INCENP (Inner centromere protein), Sus scrofa [A0A5G2RAN6]

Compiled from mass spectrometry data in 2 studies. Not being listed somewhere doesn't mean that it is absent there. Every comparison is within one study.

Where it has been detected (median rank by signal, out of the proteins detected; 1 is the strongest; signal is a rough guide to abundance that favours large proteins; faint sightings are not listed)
• pancreatic ductal organoids	no. 3100 of 8300 (1 study)
• duodenum	no. 2100 of 3500 (1 study)
• distal colon	no. 2200 of 3200 (1 study)